## Vapb Vesicle-associated membrane protein-associated protein B, Rattus norvegicus

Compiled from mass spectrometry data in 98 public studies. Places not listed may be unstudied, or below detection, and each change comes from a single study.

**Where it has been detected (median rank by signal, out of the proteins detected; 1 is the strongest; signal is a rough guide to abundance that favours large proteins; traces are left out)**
- cultured neuronal cells  no. 270 of 6300 (1 study)
- bone marrow mesenchymal stromal cells  no. 620 of 7300 (1 study)
- left atrium  no. 590 of 5600 (1 study)
- INS-1E cells  no. 630 of 6300 (2 studies, 440 to 830)
- trigeminal ganglion  no. 560 of 4800 (1 study)
- cerebellar white matter  no. 580 of 4900 (1 study)
- medial amygdala  no. 600 of 4500 (1 study)
- spinal cord  no. 660 of 5500 (4 studies, 330 to 1800)
- left ventricle  no. 660 of 5400 (1 study)
- skeletal muscle  no. 460 of 2600 (2 studies, 360 to 560)
- right atrium  no. 690 of 5700 (1 study)
- primitive heart tube  no. 770 of 7100 (1 study)
- muscle  no. 370 of 1400 (1 study)
- spinal dorsal horn  no. 420 of 1700 (1 study)
- heart primordium  no. 920 of 7200 (1 study)
- cerebellum molecular layer  no. 780 of 5100 (1 study)
- cerebral cortex  no. 680 of 3900 (1 study)
- right ventricle  no. 620 of 3200 (2 studies, 530 to 700)
- INS-1 cells  no. 850 of 5000 (1 study)
- INS-1 832/13 cells  no. 690 of 3200 (1 study)
- plantaris muscle  no. 410 of 1100 (1 study)
- hippocampus  no. 800 of 4200 (10 studies, middle half 660 to 1100)
- cortical neurons  no. 720 of 3300 (2 studies, 500 to 950)
- heart ventricle  no. 580 of 2100 (1 study)
- brain  no. 720 of 3200 (9 studies, middle half 560 to 980)
- frontal cortex  no. 980 of 5800 (2 studies, 480 to 1500)
- cardiomyocytes  no. 770 of 3500 (4 studies, 500 to 1700)
- neocortex  no. 750 of 3300 (1 study)
- heart  no. 780 of 3100 (12 studies, middle half 530 to 960)
- spleen  no. 730 of 2600 (1 study)
- medial prefrontal cortex  no. 1000 of 4500 (1 study)
- nucleus accumbens  no. 1200 of 5900 (2 studies)
- RCS cells  no. 900 of 3400 (1 study)
- spermatocytes  no. 1000 of 4300 (1 study)
- PC12 cells  no. 960 of 3700 (2 studies, 240 to 1700)
- heart left ventricle  no. 940 of 3300 (4 studies, 570 to 1500)
- Sertoli cells  no. 1100 of 4400 (1 study)
- cardiac fibroblasts  no. 890 of 2800 (1 study)
- neurointermediate lobe of pituitary  no. 1500 of 7400 (2 studies, 1400 to 1500)
- lung  no. 1200 of 5100 (3 studies, 770 to 1500)
- astrocytes  no. 1100 of 3700 (1 study)
- NR8383 cells  no. 1400 of 6000 (1 study)
- kidney tubules  no. 1400 of 5900 (1 study)
- liver  no. 1000 of 3000 (12 studies, middle half 720 to 1200)
- kidney  no. 1300 of 4000 (6 studies, 760 to 1500)
- oligodendrocyte precursor cells  no. 1200 of 3400 (1 study)
- atrial cardiomyocytes  no. 1400 of 4400 (1 study)
- submandibular gland  no. 1500 of 4700 (1 study)
- spermatids  no. 1400 of 4200 (1 study)
- glomerulus  no. 1800 of 6200 (1 study)
- lateral septum  no. 1400 of 3800 (1 study)
- testis  no. 1300 of 3000 (4 studies, 870 to 2000)
- blood  no. 860 of 1400 (1 study)
- primary hepatocytes  no. 1100 of 2200 (1 study)
- prostate  no. 1800 of 3900 (1 study)
- cardiomyocyte-neuron co-culture  no. 1500 of 2500 (1 study)

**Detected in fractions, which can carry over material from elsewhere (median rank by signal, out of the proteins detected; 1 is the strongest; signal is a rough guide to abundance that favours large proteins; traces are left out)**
- INS-1E cells, membranes  no. 330 of 9300 (1 study)
- L6 myoblasts, membranes  no. 310 of 6200 (1 study)
- brain, synaptic vesicles  no. 220 of 2300 (2 studies, 190 to 240)
- hippocampus, synaptoneurosomes  no. 610 of 3800 (1 study)
- spermatids, manchette  no. 420 of 1700 (1 study)
- hippocampus, synaptosomes  no. 580 of 2100 (1 study)
- frontal cortex, synaptosomes  no. 1100 of 6700 (1 study)
- right ventricle, mitochondria  no. 710 of 2500 (1 study)
- INS-1E cells, nucleus  no. 1400 of 9300 (1 study)
- liver, microsomes  no. 1500 of 5400 (1 study)

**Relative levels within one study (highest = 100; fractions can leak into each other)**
- heart 100, skeletal muscle 96, brain 76, liver 50, down to testis 29
- skeletal muscle 100, kidney 38, lung 36, testis 31
- fractions of INS-1E cells: membranes 100, whole 37, nucleus 23, cytoplasm 1

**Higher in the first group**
- bile acid diet (1% w/w, 10 days) vs control diet, in colonic epithelial cells isolated from male Wistar Munich rats: 1.3-fold (n=5)

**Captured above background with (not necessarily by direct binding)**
- biotinylated (+H2O2) vs non-activated (-H2O2) Cavβ2b-APEX2 pull-down, in streptavidin pull-downs from adult rat cardiomyocytes expressing Cavβ2b-V5-APEX2, treated with biotin-phenol: quantified only in with H2O2 (n=3)

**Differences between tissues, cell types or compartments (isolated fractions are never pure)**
- brain vs liver, in Rattus norvegicus: 1.6-fold higher (n=3)
- cytoplasm vs total lysate, in Rattus norvegicus INS-1E cells: 49-fold lower (n=3)
- membrane fraction vs total lysate, in Rattus norvegicus INS-1E cells: 2.3-fold higher (n=3)
- nucleus vs total lysate, in Rattus norvegicus INS-1E cells: 1.6-fold lower (n=3)
- skeletal muscle vs liver, both fresh frozen, in Rattus norvegicus: 3.1-fold higher (n=4)
- leg muscle vs kidney, in Rattus norvegicus: 2.9-fold higher (n=4)